# Polyketide cyclase/dehydrase family protein (RHTO_07503) in Rhodotorula toruloides

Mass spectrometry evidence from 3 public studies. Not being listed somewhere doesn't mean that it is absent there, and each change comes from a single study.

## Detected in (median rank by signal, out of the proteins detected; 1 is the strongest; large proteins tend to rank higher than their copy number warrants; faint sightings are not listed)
- cultured cells: no. 240 of 2800 (3 studies, 210 to 270)

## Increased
- 120 h stationary phase vs 48 h exponential phase [Rhodotorula toruloides cells grown on xylose in batch bioreactors]: 2.2-fold (n=3)
- 168 h late stationary phase vs 48 h exponential phase [Rhodotorula toruloides cells grown on xylose in batch bioreactors]: 2.6-fold (n=3)